**Protein content of blood neutrophils from adults without infection (1 to 247 of 3965)**

Neutrophils were purified from heparinised venous blood by Ficoll density separation, taking the bottom granulocyte layer and lysing the remaining red cells. The donors were hospital employees or outpatients without infection who served as controls in a study of community-acquired pneumonia. Neutrophils store their antimicrobial proteins in several types of granule and carry a large amount of cytosolic calprotectin.

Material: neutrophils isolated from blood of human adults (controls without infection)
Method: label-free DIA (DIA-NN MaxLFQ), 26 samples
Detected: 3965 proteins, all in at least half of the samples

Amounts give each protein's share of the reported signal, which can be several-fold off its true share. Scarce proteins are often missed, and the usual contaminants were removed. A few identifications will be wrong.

S100A8 (Protein S100-A8) [P05109]: 5.8%; H4C1 (Histone H4) [P62805]: 5.6%; S100A9 (Protein S100-A9) [P06702]: 5.2%; ACTB/ACTG1 (Actin, cytoplasmic 1) [P60709]: 3.5%; POTEF/POTEI/ACTB/… (POTE ankyrin domain family member F) [A5A3E0]: 2.6%; LTF (Lactotransferrin) [P02788]: 2.6%; DEFA1/DEFA3 (Neutrophil defensin 1) [P59665]: 2.4%; GAPDH (Glyceraldehyde-3-phosphate dehydrogenase) [P04406]: 2%; H2AX (Histone H2AX) [P16104]: 2%; AZU1 (Azurocidin) [P20160]: 2%; MPO (Myeloperoxidase) [P05164]: 1.4%; H3-3A/H3-7/H3-5 (Histone H3.3) [P84243]: 1.3%; CTSG (Cathepsin G) [P08311]: 1.1%; H2BC14 (Histone H2B type 1-M) [Q99879]: 1%; ELANE (Neutrophil elastase) [P08246]: 0.9%.
PFN1 (Profilin-1) [P07737]: 0.88%; CFL1 (Cofilin-1) [P23528]: 0.79%; LYZ (Lysozyme C) [P61626]: 0.79%; PRTN3 (Myeloblastin) [P24158]: 0.77%; ENO1 (Alpha-enolase) [P06733]: 0.75%; CAMP (Cathelicidin antimicrobial peptide) [P49913]: 0.71%; H1-4/H1-3/H1-2 (Histone H1.4) [P10412]: 0.58%; LCP1 (Plastin-2) [P13796]: 0.54%; SERPINB1 (Leukocyte elastase inhibitor) [P30740]: 0.48%; H2AC4/H2AC11/H2AC7/… (Histone H2A type 1-B/E) [P04908]: 0.45%; H1-5 (Histone H1.5) [P16401]: 0.45%; PKM (Pyruvate kinase PKM) [P14618]: 0.45%; PGD (6-phosphogluconate dehydrogenase, decarboxylating) [P52209]: 0.42%; MMP9 (Matrix metalloproteinase-9) [P14780]: 0.42%; GCA (Grancalcin) [P28676]: 0.39%.
CORO1A (Coronin-1A) [P31146]: 0.38%; GSN (Gelsolin) [P06396]: 0.38%; LCN2 (Neutrophil gelatinase-associated lipocalin) [P80188]: 0.37%; RNASE2 (Non-secretory ribonuclease) [P10153]: 0.37%; YWHAZ (14-3-3 protein zeta/delta) [P63104]: 0.36%; ANXA1 (Annexin A1) [P04083]: 0.36%; VIM (Vimentin) [P08670]: 0.33%; TMSB4X (Thymosin beta-4) [P62328]: 0.33%; MYL6B/MYL6 (Myosin light chain 6B) [P14649]: 0.33%; ARHGDIB (Rho GDP-dissociation inhibitor 2) [P52566]: 0.32%; S100A12 (Protein S100-A12) [P80511]: 0.3%; CAP1 (Adenylyl cyclase-associated protein 1) [Q01518]: 0.3%; ANXA3 (Annexin A3) [P12429]: 0.3%; S100A6 (Protein S100-A6) [P06703]: 0.3%; MNDA (Myeloid cell nuclear differentiation antigen) [P41218]: 0.3%.
RAC2 (Ras-related C3 botulinum toxin substrate 2) [P15153]: 0.29%; BPI (Bactericidal permeability-increasing protein) [P17213]: 0.28%; SLC4A1 (Band 3 anion transport protein) [P02730]: 0.28%; TALDO1 (Transaldolase) [P37837]: 0.28%; HSPA1L (Heat shock 70 kDa protein 1-like) [P34931]: 0.28%; RETN (Resistin) [Q9HD89]: 0.27%; CLC (Galectin-10) [Q05315]: 0.27%; LDHA (L-lactate dehydrogenase A chain) [P00338]: 0.25%; RNASE3 (Eosinophil cationic protein) [P12724]: 0.25%; PGK1 (Phosphoglycerate kinase 1) [P00558]: 0.24%; ALDOA (Fructose-bisphosphate aldolase A) [P04075]: 0.24%; HSPA1A/HSPA1B (Heat shock 70 kDa protein 1A) [P0DMV8]: 0.23%; MYH9 (Myosin-9) [P35579]: 0.22%; S100A4 (Protein S100-A4) [P26447]: 0.22%; TKT (Transketolase) [P29401]: 0.21%.
H1-2 (Histone H1.2) [P16403]: 0.2%; MYL6 (Myosin light polypeptide 6) [P60660]: 0.2%; ARPC4 (Actin-related protein 2/3 complex subunit 4) [P59998]: 0.2%; STOM (Stomatin) [P27105]: 0.19%; CAT (Catalase) [P04040]: 0.19%; HBD (Hemoglobin subunit delta) [P02042]: 0.19%; PRDX2 (Peroxiredoxin-2) [P32119]: 0.18%; MSN (Moesin) [P26038]: 0.18%; H1-3 (Histone H1.3) [P16402]: 0.18%; LSP1 (Lymphocyte-specific protein 1) [P33241]: 0.17%; ITGB2 (Integrin beta-2) [P05107]: 0.17%; HSPA6 (Heat shock 70 kDa protein 6) [P17066]: 0.17%; PRDX5 (Peroxiredoxin-5, mitochondrial) [P30044]: 0.17%; EEF1A1 (Elongation factor 1-alpha 1) [P68104]: 0.17%; VAT1 (Synaptic vesicle membrane protein VAT-1 homolog) [Q99536]: 0.17%.
H2AC11/H2AC7/H2AC20/… (Histone H2A type 1) [P0C0S8]: 0.17%; ARPC3 (Actin-related protein 2/3 complex subunit 3) [O15145]: 0.17%; PGLYRP1 (Peptidoglycan recognition protein 1) [O75594]: 0.17%; ITGAM (Integrin alpha-M) [P11215]: 0.16%; GSTO1 (Glutathione S-transferase omega-1) [P78417]: 0.16%; MIF (Macrophage migration inhibitory factor) [P14174]: 0.16%; MYL12B/MYL12A (Myosin regulatory light chain 12B) [O14950]: 0.16%; GPI (Glucose-6-phosphate isomerase) [P06744]: 0.16%; ANXA6 (Annexin A6) [P08133]: 0.16%; GSTP1 (Glutathione S-transferase P) [P09211]: 0.15%; NAMPT (Nicotinamide phosphoribosyltransferase) [P43490]: 0.15%; ALOX5AP (Arachidonate 5-lipoxygenase-activating protein) [P20292]: 0.15%; PPIA (Peptidyl-prolyl cis-trans isomerase A) [P62937]: 0.15%; GNAT3/GNAI2/GNAI3/… (Guanine nucleotide-binding protein G(t) subunit alpha-3) [A8MTJ3]: 0.14%; MYL9 (Myosin regulatory light polypeptide 9) [P24844]: 0.14%.
BASP1 (Brain acid soluble protein 1) [P80723]: 0.13%; GNAI2 (Guanine nucleotide-binding protein G(i) subunit alpha-2) [P04899]: 0.13%; H2BC11/H2BC21/H2BC26 (Histone H2B type 1-J) [P06899]: 0.13%; RAB27A (Ras-related protein Rab-27A) [P51159]: 0.13%; ALB (Albumin) [P02768]: 0.12%; H2AZ1/H2AZ2 (Histone H2A.Z) [P0C0S5]: 0.12%; APMAP (Adipocyte plasma membrane-associated protein) [Q9HDC9]: 0.12%; CALM1/CALM2/CALM3 (Calmodulin-1) [P0DP23]: 0.12%; TUBB (Tubulin beta chain) [P07437]: 0.12%; TPI1 (Triosephosphate isomerase) [P60174]: 0.12%; PADI4 (Protein-arginine deiminase type-4) [Q9UM07]: 0.12%; ACTR3 (Actin-related protein 3) [P61158]: 0.12%; S100A11 (Protein S100-A11) [P31949]: 0.11%; MMP8 (Neutrophil collagenase) [P22894]: 0.11%; ARPC5 (Actin-related protein 2/3 complex subunit 5) [O15511]: 0.11%.
CLIC1 (Chloride intracellular channel protein 1) [O00299]: 0.11%; P4HB (Protein disulfide-isomerase) [P07237]: 0.11%; HMGB2 (High mobility group protein B2) [P26583]: 0.1%; PTMA (Prothymosin alpha) [P06454]: 0.1%; CYBA (Cytochrome b-245 light chain) [P13498]: 0.1%; NCF1B/NCF1C/NCF1 (Putative neutrophil cytosol factor 1B) [A6NI72]: 0.099%; G6PD (Glucose-6-phosphate 1-dehydrogenase) [P11413]: 0.098%; PYGL (Glycogen phosphorylase, liver form) [P06737]: 0.098%; YWHAB (14-3-3 protein beta/alpha) [P31946]: 0.096%; MDH1 (Malate dehydrogenase, cytoplasmic) [P40925]: 0.095%; ICAM3 (Intercellular adhesion molecule 3) [P32942]: 0.095%; ARPC2 (Actin-related protein 2/3 complex subunit 2) [O15144]: 0.094%; S100P (Protein S100-P) [P25815]: 0.092%; CA2 (Carbonic anhydrase 2) [P00918]: 0.091%; CEACAM8 (Cell adhesion molecule CEACAM8) [P31997]: 0.091%.
FLNA (Filamin-A) [P21333]: 0.091%; H1-0 (Histone H1.0) [P07305]: 0.09%; HMGB1 (High mobility group protein B1) [P09429]: 0.09%; HSPA8 (Heat shock cognate 71 kDa protein) [P11142]: 0.089%; CYBB (NADPH oxidase 2) [P04839]: 0.089%; FKBP1A (Peptidyl-prolyl cis-trans isomerase FKBP1A) [P62942]: 0.087%; MACROH2A1 (Core histone macro-H2A.1) [O75367]: 0.086%; FERMT3 (Fermitin family homolog 3) [Q86UX7]: 0.086%; ACTR2 (Actin-related protein 2) [P61160]: 0.084%; RAB7A (Ras-related protein Rab-7a) [P51149]: 0.084%; RAB11A/RAB11B (Ras-related protein Rab-11A) [P62491]: 0.083%; RHOC/RHOA (Rho-related GTP-binding protein RhoC) [P08134]: 0.083%; ACTN1 (Alpha-actinin-1) [P12814]: 0.082%; CD177 (CD177 antigen) [Q8N6Q3]: 0.081%, detected in 25 of 26; NCF4 (Neutrophil cytosol factor 4) [Q15080]: 0.081%.
LASP1 (LIM and SH3 domain protein 1) [Q14847]: 0.08%; PGAM1 (Phosphoglycerate mutase 1) [P18669]: 0.08%; TUBA1C (Tubulin alpha-1C chain) [Q9BQE3]: 0.079%; ZYX (Zyxin) [Q15942]: 0.079%; CAPG (Macrophage-capping protein) [P40121]: 0.078%; PSME1 (Proteasome activator complex subunit 1) [Q06323]: 0.077%; SLC2A1 (Solute carrier family 2, facilitated glucose transporter member 1) [P11166]: 0.077%; NCF2 (Neutrophil cytosol factor 2) [P19878]: 0.077%; WDR1 (WD repeat-containing protein 1) [O75083]: 0.075%; FCN1 (Ficolin-1) [O00602]: 0.073%; TPM3/TPM2/TPM1/… (Tropomyosin alpha-3 chain) [P06753]: 0.073%; RTN4 (Reticulon-4) [Q9NQC3]: 0.072%; RPS27A/UBA52 (Ubiquitin-ribosomal protein eS31 fusion protein) [P62979]: 0.072%; LTA4H (Leukotriene A-4 hydrolase) [P09960]: 0.072%; COTL1 (Coactosin-like protein) [Q14019]: 0.071%.
HK3 (Hexokinase-3) [P52790]: 0.07%; CHI3L1 (Chitinase-3-like protein 1) [P36222]: 0.068%; HNRNPA2B1 (Heterogeneous nuclear ribonucleoproteins A2/B1) [P22626]: 0.068%; SPTB (Spectrin beta chain, erythrocytic) [P11277]: 0.068%; LMNB1 (Lamin-B1) [P20700]: 0.067%; GMFG (Glia maturation factor gamma) [O60234]: 0.067%; PTPRC (Receptor-type tyrosine-protein phosphatase C) [P08575]: 0.066%; TLN1 (Talin-1) [Q9Y490]: 0.065%; CAPZA1 (F-actin-capping protein subunit alpha-1) [P52907]: 0.065%; RAP1B/RAP1A (Ras-related protein Rap-1b) [P61224]: 0.065%; CD63 (CD63 antigen) [P08962]: 0.065%; GYG1 (Glycogenin-1) [P46976]: 0.064%; TPP1 (Tripeptidyl-peptidase 1) [O14773]: 0.064%; ANXA5 (Annexin A5) [P08758]: 0.063%; SERPINA1 (Alpha-1-antitrypsin) [P01009]: 0.063%.
CNN2 (Calponin-2) [Q99439]: 0.062%; PDIA3 (Protein disulfide-isomerase A3) [P30101]: 0.062%; HSPA5 (Endoplasmic reticulum chaperone BiP) [P11021]: 0.062%; PPIB (Peptidyl-prolyl cis-trans isomerase B) [P23284]: 0.062%; LAMP2 (Lysosome-associated membrane glycoprotein 2) [P13473]: 0.062%; TUBA4A (Tubulin alpha-4A chain) [P68366]: 0.062%; RAN (GTP-binding nuclear protein Ran) [P62826]: 0.062%; PRDX6 (Peroxiredoxin-6) [P30041]: 0.061%; H3-7 (Histone H3-7) [Q5TEC6]: 0.061%; GLRX (Glutaredoxin-1) [P35754]: 0.061%; ARHGDIA (Rho GDP-dissociation inhibitor 1) [P52565]: 0.059%; TXN (Thioredoxin) [P10599]: 0.059%; HNRNPK (Heterogeneous nuclear ribonucleoprotein K) [P61978]: 0.058%; RNH1 (Ribonuclease inhibitor) [P13489]: 0.058%; PRG3 (Proteoglycan 3) [Q9Y2Y8]: 0.057%.
OSTF1 (Osteoclast-stimulating factor 1) [Q92882]: 0.057%; PCBP1 (Poly(rC)-binding protein 1) [Q15365]: 0.055%; HSP90AA1 (Heat shock protein HSP 90-alpha) [P07900]: 0.054%; HNRNPU (Heterogeneous nuclear ribonucleoprotein U) [Q00839]: 0.054%; EFHD2 (EF-hand domain-containing protein D2) [Q96C19]: 0.054%; ANP32A (Acidic leucine-rich nuclear phosphoprotein 32 family member A) [P39687]: 0.054%; SRSF3 (Serine/arginine-rich splicing factor 3) [P84103]: 0.054%; TMSB10 (Thymosin beta-10) [P63313]: 0.053%; RHOA (Transforming protein RhoA) [P61586]: 0.053%; CDA (Cytidine deaminase) [P32320]: 0.053%; HNRNPD (Heterogeneous nuclear ribonucleoprotein D0) [Q14103]: 0.052%; CPNE3 (Copine-3) [O75131]: 0.052%; DEFA4 (Defensin alpha 4) [P12838]: 0.052%; MYO1F (Unconventional myosin-If) [O00160]: 0.052%; ANXA11 (Annexin A11) [P50995]: 0.052%.
CAPZB (F-actin-capping protein subunit beta) [P47756]: 0.052%; ANK1 (Ankyrin-1) [P16157]: 0.052%; HCLS1 (Hematopoietic lineage cell-specific protein) [P14317]: 0.051%; SPTA1 (Spectrin alpha chain, erythrocytic 1) [P02549]: 0.051%; CCT8 (T-complex protein 1 subunit theta) [P50990]: 0.051%; IQGAP1 (Ras GTPase-activating-like protein IQGAP1) [P46940]: 0.05%; AK2 (Adenylate kinase 2, mitochondrial) [P54819]: 0.049%; FCGR3B/FCGR3A (Low affinity immunoglobulin gamma Fc region receptor III-B) [O75015]: 0.049%; PCBP3/PCBP1/PCBP2 (Poly(rC)-binding protein 3) [P57721]: 0.049%; TOR1AIP1 (Torsin-1A-interacting protein 1) [Q5JTV8]: 0.048%; ARPC1B (Actin-related protein 2/3 complex subunit 1B) [O15143]: 0.048%; BST1 (ADP-ribosyl cyclase/cyclic ADP-ribose hydrolase 2) [Q10588]: 0.047%; HSP90B1 (Endoplasmin) [P14625]: 0.046%; TAGLN2 (Transgelin-2) [P37802]: 0.045%; VASP (Vasodilator-stimulated phosphoprotein) [P50552]: 0.045%.
UBA1 (Ubiquitin-like modifier-activating enzyme 1) [P22314]: 0.045%; LDHB (L-lactate dehydrogenase B chain) [P07195]: 0.045%; MCEMP1 (Mast cell-expressed membrane protein 1) [Q8IX19]: 0.044%; LGALS3 (Galectin-3) [P17931]: 0.044%; VCL (Vinculin) [P18206]: 0.044%; ATP5F1A (ATP synthase F(1) complex subunit alpha, mitochondrial) [P25705]: 0.044%; SH3BGRL3 (SH3 domain-binding glutamic acid-rich-like protein 3) [Q9H299]: 0.044%; PTPN6 (Tyrosine-protein phosphatase non-receptor type 6) [P29350]: 0.044%; NHERF1 (Na(+)/H(+) exchange regulatory cofactor NHE-RF1) [O14745]: 0.043%; EEF2 (Elongation factor 2) [P13639]: 0.043%; WIPF1 (WAS/WASL-interacting protein family member 1) [O43516]: 0.043%; GSR (Glutathione reductase, mitochondrial) [P00390]: 0.043%; ANXA4 (Annexin A4) [P09525]: 0.042%; HP/HPR (Haptoglobin) [P00738]: 0.042%; PNP (Purine nucleoside phosphorylase) [P00491]: 0.042%.
CHIT1 (Chitotriosidase-1) [Q13231]: 0.042%, detected in 25 of 26; ORM1 (Alpha-1-acid glycoprotein 1) [P02763]: 0.042%; PLBD1 (Phospholipase B-like 1) [Q6P4A8]: 0.042%; BID (BH3-interacting domain death agonist) [P55957]: 0.042%; CD47 (Leukocyte surface antigen CD47) [Q08722]: 0.041%; MT-CO2 (Cytochrome c oxidase subunit 2) [P00403]: 0.041%; XRCC5 (X-ray repair cross-complementing protein 5) [P13010]: 0.041%; ACTN4 (Alpha-actinin-4) [O43707]: 0.041%; PGLS (6-phosphogluconolactonase) [O95336]: 0.04%; GDI2 (Rab GDP dissociation inhibitor beta) [P50395]: 0.04%; ARG1 (Arginase-1) [P05089]: 0.04%; VCP (Transitional endoplasmic reticulum ATPase) [P55072]: 0.04%; SLC2A3 (Solute carrier family 2, facilitated glucose transporter member 3) [P11169]: 0.039%; CAPNS1 (Calpain small subunit 1) [P04632]: 0.039%; CANX (Calnexin) [P27824]: 0.038%.
PADI2 (Protein-arginine deiminase type-2) [Q9Y2J8]: 0.038%; LYPLA1 (Acyl-protein thioesterase 1) [O75608]: 0.038%; PRG2 (Bone marrow proteoglycan) [P13727]: 0.038%; SRI (Sorcin) [P30626]: 0.038%; ERP29 (Endoplasmic reticulum resident protein 29) [P30040]: 0.038%; HPRT1 (Hypoxanthine-guanine phosphoribosyltransferase) [P00492]: 0.038%; GRB2 (Growth factor receptor-bound protein 2) [P62993]: 0.038%.

The most abundant proteins are classic neutrophil ones: calprotectin (S100A8/S100A9), azurophil granule proteins such as myeloperoxidase, azurocidin, cathepsin G, elastase, myeloblastin and defensins, specific granule proteins such as lactotransferrin, cathelicidin and lipocalin-2, and the gelatinase granule protein MMP9. Core histones are also near the top, as expected for cells with a multilobed nucleus of condensed chromatin. Non-secretory ribonuclease, an eosinophil granule protein, also appears because eosinophils settle in the same density fraction, so the preparation is mostly, but not purely, neutrophils.